## Triton X-100-insoluble proteins of mouse quadriceps muscle from wild-type and BAG3 P209L-overexpressing mice (1 to 221 of 1774)

Quadriceps muscle from young mice was homogenised in Triton X-100 buffer, and the detergent-resistant pellet, which holds the cytoskeleton, myofibrils and aggregated proteins, was dissolved in urea and analysed. Half the animals overexpress human BAG3 carrying the P209L mutation fused to GFP, which models myofibrillar myopathy 6. BAG3 is a co-chaperone in chaperone-assisted selective autophagy, the pathway that clears damaged sarcomeric proteins. This page pools the wild-type and mutant animals.

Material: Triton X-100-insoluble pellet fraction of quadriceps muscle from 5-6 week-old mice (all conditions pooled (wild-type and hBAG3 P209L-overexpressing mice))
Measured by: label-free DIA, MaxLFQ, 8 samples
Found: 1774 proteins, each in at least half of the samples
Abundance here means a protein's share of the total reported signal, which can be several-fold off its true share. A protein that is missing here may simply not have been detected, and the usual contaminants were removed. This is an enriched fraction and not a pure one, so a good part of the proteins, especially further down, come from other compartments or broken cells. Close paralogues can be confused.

1. Myh4 Myosin-4 [Q5SX39] [3.7%]
2. Tpm1 Tropomyosin alpha-1 chain [P58771] [3.5%]
3. Myh8 Myosin-8 [P13542] [2.4%]
4. Tnnc2 Troponin C, skeletal muscle [P20801] [1.8%]
5. Tnni2 Troponin I, fast skeletal muscle [P13412] [1.8%]
6. Ckm Creatine kinase M-type [P07310] [1.7%]
7. Actn3 Alpha-actinin-3 [O88990] [1.7%]
8. Tpm2 Tropomyosin beta chain [P58774] [1.6%]
9. Acta1 Actin, alpha skeletal muscle [P68134] [1.5%]
10. Mybpc2 Myosin-binding protein C, fast-type [Q5XKE0] [1.5%]
11. Tnnt3 Troponin T, fast skeletal muscle [Q9QZ47] [1.4%]
12. H2aj Histone H2A.J [Q8R1M2] [1.4%]
13. Myoz1 Myozenin-1 [Q9JK37] [1.4%]
14. Myl1 Myosin light chain 1/3, skeletal muscle isoform [P05977] [1.3%]
15. H4c1 Histone H4 [P62806] [1.3%]
16. Des Desmin [P31001] [1.2%]
17. Myl6 Myosin light polypeptide 6 [Q60605] [1.2%]
18. Ldb3 LIM domain-binding protein 3 [Q9JKS4] [1.2%]
19. H2bc7/H2bc14/H2bc3/… Histone H2B type 1-F/J/L [P10853] [1%]
20. Slc25a4 ADP/ATP translocase 1 [P48962] [0.9%]
21. Myh1 Myosin-1 [Q5SX40] [0.89%]
22. Neb Nebulin [A0A571BF58] [0.88%]
23. Ttn Titin [A2ASS6] [0.85%]
24. Atp2a1 Sarcoplasmic/endoplasmic reticulum calcium ATPase 1 [Q8R429] [0.84%]
25. Casq1 Calsequestrin-1 [O09165] [0.82%]
26. Myom2 Myomesin 2 [Q14BI5] [0.81%]
27. Atp2a2/Atp2a1 Sarcoplasmic/endoplasmic reticulum calcium ATPase 2 [O55143] [0.8%]
28. Pygm Glycogen phosphorylase, muscle form [Q9WUB3] [0.79%]
29. Myh3 Myosin-3 [P13541] [0.77%]
30. Myh6/Myh7 Myosin-6 [Q02566] [0.75%]
31. Actn2 Alpha-actinin-2 [Q9JI91] [0.69%]
32. Cryab Alpha-crystallin B chain [P23927] [0.67%]
33. Myh2 Myosin-2 [G3UW82] [0.65%]
34. Mybpc1 Myosin-binding protein C, slow-type [A0A571BEN1] [0.6%]
35. Ubb/Ubc/Rps27a/… Polyubiquitin-B [P0CG49] [0.57%]
36. Pdlim7 PDZ and LIM domain protein 7 [Q3TJD7] [0.54%]
37. Wdr1 WD repeat-containing protein 1 [O88342] [0.53%]
38. Myom1 Myomesin-1 [Q62234] [0.47%]
39. Actb/Actg1 Actin, cytoplasmic 1 [P60710] [0.46%]
40. Gapdh Glyceraldehyde-3-phosphate dehydrogenase [P16858] [0.43%]
41. Eno3 Beta-enolase [P21550] [0.42%]
42. Atp5f1a ATP synthase F(1) complex subunit alpha, mitochondrial [Q03265] [0.39%]
43. Hspa8 Heat shock cognate 71 kDa protein [P63017] [0.38%]
44. Myot Myotilin [Q9JIF9] [0.38%]
45. Pdlim5 PDZ and LIM domain protein 5 [Q8CI51] [0.36%]
46. Aldoa Fructose-bisphosphate aldolase A [P05064] [0.35%]
47. Col1a1 Collagen alpha-1(I) chain [P11087] [0.34%]
48. Pkm Pyruvate kinase PKM [P52480] [0.33%]
49. Obscn Obscurin [A2AAJ9] [0.31%]
50. Atp2a3/Atp2a1 Sarcoplasmic/endoplasmic reticulum calcium ATPase 3 [Q64518] [0.31%]
51. Cse1l Exportin-2 [Q9ERK4] [0.29%]
52. Col1a2 Collagen alpha-2(I) chain [Q01149] [0.28%]
53. Tubb4b/Tubb5/Tubb2a/… Tubulin beta-4B chain [P68372] [0.28%]
54. Mybph Myosin-binding protein H [P70402] [0.28%]
55. Dcn Decorin [P28654] [0.28%]
56. H3c2 Histone H3.2 [P84228] [0.27%]
57. Hspb1 Heat shock protein beta-1 [P14602] [0.27%]
58. Ampd1 AMP deaminase 1 [Q3V1D3] [0.26%]
59. Ndufa4 Cytochrome c oxidase subunit NDUFA4 [Q62425] [0.25%]
60. Capza2 F-actin-capping protein subunit alpha-2 [P47754] [0.25%]
61. Pygb/Pygm Glycogen phosphorylase, brain form [Q8CI94] [0.24%]
62. Vim Vimentin [P20152] [0.24%]
63. H1-2/H1-4/H1-3 Histone H1.2 [P15864] [0.24%]
64. Tuba4a/Tuba1c/Tuba8 Tubulin alpha-4A chain [P68368] [0.23%]
65. Myl3 Myosin light chain 3 [P09542] [0.22%, detected in 7 of 8]
66. Apobec2 C->U-editing enzyme APOBEC-2 [Q9WV35] [0.22%]
67. Acat1 Acetyl-CoA acetyltransferase, mitochondrial [Q8QZT1] [0.22%]
68. Actbl2 Beta-actin-like protein 2 [Q8BFZ3] [0.21%]
69. Tpm3 Tropomyosin alpha-3 chain [P21107] [0.21%]
70. Srpk3 SRSF protein kinase 3 [Q9Z0G2] [0.2%]
71. Fmod Fibromodulin [P50608] [0.2%]
72. Ldha L-lactate dehydrogenase A chain [P06151] [0.19%]
73. Capzb F-actin-capping protein subunit beta [P47757] [0.19%]
74. Atp5mf ATP synthase F(0) complex subunit f, mitochondrial [P56135] [0.18%]
75. Pfkl/Pfkm ATP-dependent 6-phosphofructokinase, liver type [P12382] [0.18%]
76. Flnc Filamin-C [Q8VHX6] [0.18%]
77. Plec Plectin [Q9QXS1] [0.18%]
78. Synpo2 Synaptopodin-2 [Q91YE8] [0.18%]
79. Ryr1 Ryanodine receptor 1 [E9PZQ0] [0.17%]
80. Ak1 Adenylate kinase isoenzyme 1 [Q9R0Y5] [0.17%]
81. Atp5po ATP synthase peripheral stalk subunit OSCP, mitochondrial [Q9DB20] [0.17%]
82. Pgam2 Phosphoglycerate mutase 2 [O70250] [0.17%]
83. Pvalb Parvalbumin alpha [P32848] [0.16%]
84. Col6a1 Collagen alpha-1(VI) chain [Q04857] [0.16%]
85. Myh7 Myosin-7 [Q91Z83] [0.16%, detected in 6 of 8]
86. Tmod4 Tropomodulin-4 [Q9JLH8] [0.16%]
87. Bgn Biglycan [P28653] [0.15%]
88. Col6a3 Collagen, type VI, alpha 3 [E9PWQ3] [0.15%]
89. Eno1 Alpha-enolase [P17182] [0.15%]
90. Ogn Mimecan [Q62000] [0.15%]
91. Pdha1 Pyruvate dehydrogenase E1 component subunit alpha, somatic form, mitochondrial [P35486] [0.15%]
92. Klhl41 Kelch-like protein 41 [A2AUC9] [0.14%]
93. Gys1 Glycogen [starch] synthase, muscle [Q9Z1E4] [0.14%]
94. Atp5f1b ATP synthase F(1) complex catalytic subunit beta, mitochondrial [P56480] [0.14%]
95. Hbb-bs Beta-globin [A8DUK4] [0.13%]
96. Col6a2 Collagen alpha-2(VI) chain [Q02788] [0.13%]
97. Eef1a1/Eef1a2 Elongation factor 1-alpha 1 [P10126] [0.13%]
98. Lum Lumican [P51885] [0.13%]
99. Mtco2 Cytochrome c oxidase subunit 2 [P00405] [0.13%]
100. Pfkm ATP-dependent 6-phosphofructokinase, muscle type [P47857] [0.13%]
101. Xirp2 Xin actin-binding repeat-containing protein 2 [Q4U4S6] [0.13%]
102. Atp5pb ATP synthase peripheral stalk subunit b, mitochondrial [Q9CQQ7] [0.12%]
103. Vdac3 Non-selective voltage-gated ion channel VDAC3 [Q60931] [0.12%]
104. Synm Synemin [Q70IV5] [0.12%]
105. Myoz3 Myozenin-3 [Q8R4E4] [0.12%]
106. Srl Sarcalumenin [Q7TQ48] [0.12%]
107. Vdac1 Non-selective voltage-gated ion channel VDAC1 [Q60932] [0.12%]
108. Agl Glycogen debranching enzyme [F8VPN4] [0.12%]
109. Myom3 Myomesin-3 [A2ABU4] [0.12%]
110. Hadha Trifunctional enzyme subunit alpha, mitochondrial [Q8BMS1] [0.12%]
111. Tgm2 Protein-glutamine gamma-glutamyltransferase 2 [P21981] [0.12%]
112. Mdh2 Malate dehydrogenase, mitochondrial [P08249] [0.11%]
113. Ryr3/Ryr1 Ryanodine receptor 3 [A2AGL3] [0.11%]
114. Mlf1 Myeloid leukemia factor 1 [Q9QWV4] [0.11%]
115. Slc25a3 Solute carrier family 25 member 3 [Q8VEM8] [0.11%]
116. Camk2a Calcium/calmodulin-dependent protein kinase type II subunit alpha [P11798] [0.11%]
117. Prelp Prolargin [Q9JK53] [0.11%]
118. Prr33 Proline-rich protein 33 [Q8C494] [0.11%]
119. Dpt Dermatopontin [Q9QZZ6] [0.11%]
120. Lmna Prelamin-A/C [P48678] [0.11%]
121. Smyd1 Histone-lysine N-methyltransferase Smyd1 [P97443] [0.11%]
122. Myh9 Myosin-9 [Q8VDD5] [0.11%]
123. Immt MICOS complex subunit Mic60 [Q8CAQ8] [0.11%]
124. Atp5f1c ATP synthase F(1) complex subunit gamma, mitochondrial [Q91VR2] [0.1%]
125. Aspn Asporin [Q99MQ4] [0.1%]
126. Pdhb Pyruvate dehydrogenase E1 component subunit beta, mitochondrial [Q9D051] [0.1%]
127. Hspb6 Heat shock protein beta-6 [Q5EBG6] [0.1%]
128. Tcap Telethonin [O70548] [0.096%]
129. Eef1a2 Elongation factor 1-alpha 2 [P62631] [0.095%]
130. Pdlim3 PDZ and LIM domain protein 3 [O70209] [0.094%]
131. Tuba8 Tubulin alpha-8 chain [Q9JJZ2] [0.094%]
132. Fitm1 Fat storage-inducing transmembrane protein 1 [Q91V79] [0.093%]
133. Tpi1 Triosephosphate isomerase [P17751] [0.093%]
134. Atp5pf ATP synthase peripheral stalk subunit F6, mitochondrial [P97450] [0.093%]
135. Rtn2 Reticulon-2 [O70622] [0.092%]
136. Rpl13 Large ribosomal subunit protein eL13 [P47963] [0.09%]
137. Rps28 Small ribosomal subunit protein eS28 [P62858] [0.087%]
138. Ndufa13 NADH dehydrogenase [ubiquinone] 1 alpha subcomplex subunit 13 [Q9ERS2] [0.087%]
139. Hba Hemoglobin subunit alpha [P01942] [0.087%]
140. Mpz Myelin protein P0 [P27573] [0.086%]
141. Col3a1 Collagen alpha-1(III) chain [P08121] [0.085%]
142. Uqcrq Cytochrome b-c1 complex subunit 8 [Q9CQ69] [0.085%]
143. Pgm1 Phosphoglucomutase-1 [Q9D0F9] [0.084%]
144. Mlf2 Myeloid leukemia factor 2 [Q99KX1] [0.083%]
145. Ndufs7 NADH dehydrogenase [ubiquinone] iron-sulfur protein 7, mitochondrial [Q9DC70] [0.083%]
146. Tmod1 Tropomodulin-1 [P49813] [0.082%]
147. Gyg1 Glycogenin-1 [Q9R062] [0.081%]
148. H1-4 Histone H1.4 [P43274] [0.08%]
149. Rps8 Small ribosomal subunit protein eS8 [P62242] [0.079%]
150. Fkbp1a Peptidyl-prolyl cis-trans isomerase FKBP1A [P26883] [0.079%]
151. Hspb8 Heat shock protein beta-8 [Q9JK92] [0.078%, detected in 6 of 8]
152. Fhl3 Four and a half LIM domains protein 3 [Q9R059] [0.078%]
153. Eno2 Gamma-enolase [P17183] [0.078%]
154. Hspb7 Heat shock protein beta-7 [P35385] [0.075%]
155. Speg Striated muscle-specific serine/threonine-protein kinase [Q62407] [0.075%]
156. Rps9 Small ribosomal subunit protein uS4 [Q6ZWN5] [0.074%]
157. Rpl27a Large ribosomal subunit protein uL15 [P14115] [0.073%]
158. Rpl7 Large ribosomal subunit protein uL30 [P14148] [0.071%]
159. Samm50 Sorting and assembly machinery component 50 homolog [Q8BGH2] [0.07%]
160. Hspg2 Basement membrane-specific heparan sulfate proteoglycan core protein [Q05793] [0.07%]
161. Tuba1c Tubulin alpha-1C chain [P68373] [0.067%]
162. Alb Albumin [P07724] [0.067%]
163. Prph/Vim Peripherin [P15331] [0.067%]
164. Idh3a Isocitrate dehydrogenase [NAD] subunit alpha, mitochondrial [Q9D6R2] [0.067%]
165. Rps4x Small ribosomal subunit protein eS4 [P62702] [0.066%]
166. Chchd3 MICOS complex subunit Mic19 [Q9CRB9] [0.066%]
167. Ndufs2 NADH dehydrogenase [ubiquinone] iron-sulfur protein 2, mitochondrial [Q91WD5] [0.066%]
168. Klhl40 Kelch-like protein 40 [Q9D783] [0.065%]
169. Slc25a11 Mitochondrial 2-oxoglutarate/malate carrier protein [Q9CR62] [0.065%]
170. Cox4i1 Cytochrome c oxidase subunit 4 isoform 1, mitochondrial [P19783] [0.065%]
171. Dlat Dihydrolipoyllysine-residue acetyltransferase component of pyruvate dehydrogenase complex, mitochondrial [Q8BMF4] [0.065%]
172. Slc25a12 Electrogenic aspartate/glutamate antiporter SLC25A12, mitochondrial [Q8BH59] [0.064%]
173. Rps6 Small ribosomal subunit protein eS6 [P62754] [0.063%]
174. Vcp Transitional endoplasmic reticulum ATPase [Q01853] [0.063%]
175. Dhrs7c Dehydrogenase/reductase SDR family member 7C [Q8CHS7] [0.062%]
176. Flna Filamin-A [Q8BTM8] [0.061%]
177. Rpl6 Large ribosomal subunit protein eL6 [P47911] [0.061%]
178. H1-0 Histone H1.0 [P10922] [0.061%]
179. Rps3 Small ribosomal subunit protein uS3 [P62908] [0.061%]
180. H2az1/H2az2 Histone H2A.Z [P0C0S6] [0.059%]
181. Jph1 Junctophilin-1 [Q9ET80] [0.059%]
182. Myl12b/Myl9 Myosin regulatory light chain 12B [Q3THE2] [0.059%]
183. Rps2 Small ribosomal subunit protein uS5 [P25444] [0.058%]
184. Ndufs3 NADH dehydrogenase [ubiquinone] iron-sulfur protein 3, mitochondrial [Q9DCT2] [0.058%]
185. Cs Citrate synthase, mitochondrial [Q9CZU6] [0.058%]
186. Atp5pd ATP synthase peripheral stalk subunit d, mitochondrial [Q9DCX2] [0.057%]
187. Synpo2l Synaptopodin 2-like protein [Q8BWB1] [0.057%]
188. Hsp90ab1 Heat shock protein HSP 90-beta [P11499] [0.056%]
189. Kera Keratocan [O35367] [0.056%]
190. Rps15a Small ribosomal subunit protein uS8 [P62245] [0.056%]
191. Hsp90aa1/Hsp90ab1 Heat shock protein HSP 90-alpha [P07901] [0.056%]
192. Sh3bgr SH3 domain-binding glutamic acid-rich protein [Q9WUZ7] [0.056%]
193. Macroh2a1 Core histone macro-H2A.1 [Q9QZQ8] [0.056%]
194. Tmem38a Trimeric intracellular cation channel type A [Q3TMP8] [0.056%]
195. Cox6c Cytochrome c oxidase subunit 6C [Q9CPQ1] [0.055%, detected in 7 of 8]
196. Aco2 Aconitate hydratase, mitochondrial [Q99KI0] [0.054%]
197. Adss1 Adenylosuccinate synthetase isozyme 1 [P28650] [0.054%]
198. Cox5a Cytochrome c oxidase subunit 5A, mitochondrial [P12787] [0.054%]
199. Hadhb Trifunctional enzyme subunit beta, mitochondrial [Q99JY0] [0.054%]
200. Myl6b Myosin light chain 6B [Q8CI43] [0.054%, detected in 6 of 8]
201. Rpl17 Large ribosomal subunit protein uL22 [Q9CPR4] [0.054%]
202. Snta1 Alpha-1-syntrophin [Q61234] [0.053%]
203. Smtnl2 Smoothelin-like protein 2 [Q8CI12] [0.053%]
204. Rps3a Small ribosomal subunit protein eS1 [P97351] [0.052%]
205. Bag3P209L_GFP BAG3 P209L GFP fusion [BAG3P209L_GFP] [0.051%, detected in 4 of 8]
206. Trim72 Tripartite motif-containing protein 72 [Q1XH17] [0.051%]
207. Phkg1 Phosphorylase b kinase gamma catalytic chain, skeletal muscle/heart isoform [P07934] [0.051%]
208. Bag3 BAG family molecular chaperone regulator 3 [Q9JLV1] [0.051%]
209. Pgk1 Phosphoglycerate kinase 1 [P09411] [0.051%]
210. Ndufv1 NADH dehydrogenase [ubiquinone] flavoprotein 1, mitochondrial [Q91YT0] [0.051%]
211. Rpl26 Large ribosomal subunit protein uL24 [P61255] [0.05%]
212. Ahnak AHNAK nucleoprotein (desmoyokin) [E9Q616] [0.05%]
213. Rps26 Small ribosomal subunit protein eS26 [P62855] [0.049%]
214. Lamc1 Laminin subunit gamma-1 [P02468] [0.049%]
215. Lama2 Laminin subunit alpha-2 [Q60675] [0.049%]
216. Tnnt1 Troponin T, slow skeletal muscle [O88346] [0.049%, detected in 4 of 8]
217. Rpl14 Large ribosomal subunit protein eL14 [Q9CR57] [0.048%]
218. Col12a1 Collagen alpha-1(XII) chain [Q60847] [0.048%]
219. Stac3 SH3 and cysteine-rich domain-containing protein 3 [Q8BZ71] [0.048%]
220. Rpl11 Large ribosomal subunit protein uL5 [Q9CXW4] [0.047%]
221. Fus RNA-binding protein FUS [P56959] [0.047%]

Actin, myosin heavy and light chains, tropomyosins, troponins, alpha-actinin and Z-disc proteins such as Ldb3 and myozenin lead the list, as expected for an insoluble myofibrillar fraction. Core histones also rank highly because chromatin is detergent-insoluble. Embryonic and neonatal myosins (Myh3, Myh8) and the chaperone Cryab are prominent, and part of this may reflect regeneration and protein aggregation in the mutant animals included in the pool.